== TG 22:6_33:1 ==

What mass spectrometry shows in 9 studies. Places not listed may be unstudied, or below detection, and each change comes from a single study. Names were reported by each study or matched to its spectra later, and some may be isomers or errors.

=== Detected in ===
- blood plasma (Homo sapiens): 3 studies
- blood serum (Homo sapiens): 1 study
- umbilical cord blood plasma (Homo sapiens): 1 study
- MCF-7 cells (Homo sapiens): 1 study
- T-47D cells (Homo sapiens): 1 study
- A549 cells (Homo sapiens): 1 study
- bone marrow-derived macrophages (Mus musculus): 1 study
- liver (Mus musculus): 1 study

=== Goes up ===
- acetylated LDL preload vs untreated, in bone marrow-derived macrophages from male C57BL/6J mice: 15× (n=4)
- TLR3 ligand (48 h) vs untreated, in bone marrow-derived macrophages from male C57BL/6J mice: 37× (n=4)
- TLR4 ligand (48 h) vs untreated, in bone marrow-derived macrophages from male C57BL/6J mice: 33× (n=4)
- TLR7 ligand (48 h) vs untreated, in bone marrow-derived macrophages from male C57BL/6J mice: 4.3× (n=4); this study has 5 more such comparisons
- TLR3 ligand (24 h) vs untreated, in bone marrow-derived macrophages differentiated in culture from C57BL/6J mice: 8.4× (n=4)
- TLR4 ligand (24 h) vs untreated, in bone marrow-derived macrophages differentiated in culture from C57BL/6J mice: 3.7× (n=4)
- TLR2 ligand (48 h) vs untreated, in bone marrow-derived macrophages differentiated in culture from C57BL/6J mice: 2.6× (n=4)
- TLR3 ligand (48 h) vs untreated, in bone marrow-derived macrophages differentiated in culture from C57BL/6J mice: 40× (n=4); this study has 3 more such comparisons
- TLR2 ligand (48 h) vs untreated, in bone marrow-derived macrophages from C57BL/6J mice: 4.6× (n=4)
- TLR3 ligand (48 h) vs untreated, in bone marrow-derived macrophages from C57BL/6J mice: 92× (n=4)
- TLR4 ligand (48 h) vs untreated, in bone marrow-derived macrophages from C57BL/6J mice: 32× (n=4)
- TLR7 ligand (48 h) vs untreated, in bone marrow-derived macrophages from C57BL/6J mice: 43× (n=4); this study has 2 more such comparisons
- interferon-beta vs untreated, in bone marrow-derived macrophages from C57BL/6J mice, wild-type: 2.2× (n=4)
- interferon-gamma vs untreated, in bone marrow-derived macrophages from C57BL/6J mice, wild-type: 9.1× (n=4)
- TLR3 ligand vs untreated, in bone marrow-derived macrophages from C57BL/6J mice, wild-type: 37× (n=4)
- TLR4 ligand vs untreated, in bone marrow-derived macrophages from C57BL/6J mice, wild-type: 23× (n=4); this study has 4 more such comparisons
- giredestrant (1 nM, 7 days) vs DMSO, in human MCF-7 breast cancer cells: 2.4× (n=4)
- giredestrant plus palbociclib (7 days) vs DMSO, in human MCF-7 breast cancer cells: 3.2× (n=4)
- palbociclib (200 nM, 7 days) vs DMSO, in human T-47D breast cancer cells: 1.6× (n=4)

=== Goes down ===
- NRF2 Neh4,5 mutant vs luciferase construct, both with doxycycline, in human A549 lung cancer cells with doxycycline-inducible NRF2 shRNA and rescue construct: 2.3× (n=4)